FOLR2 (Folate receptor beta), Macaca mulatta

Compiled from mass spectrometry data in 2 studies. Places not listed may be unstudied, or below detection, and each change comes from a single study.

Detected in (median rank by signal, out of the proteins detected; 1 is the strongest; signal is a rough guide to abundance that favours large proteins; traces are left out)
  spleen — no. 2400 of 6400 (1 study)
  stomach — no. 2900 of 6600 (1 study)
  ileocecum — no. 2900 of 5300 (1 study)
  adrenal gland — no. 3400 of 7100 (1 study)
  carotid artery — no. 2800 of 4500 (1 study)
  aortic arch — no. 3000 of 4800 (1 study)
  cecum — no. 3500 of 6500 (1 study)
  skin of back — no. 3400 of 5300 (1 study)
  thymus — no. 4200 of 6800 (1 study)

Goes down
  gestation day 135 vs day 85 [albumin-depleted amniotic fluid from pregnant rhesus macaques]: 1.3x (n=7)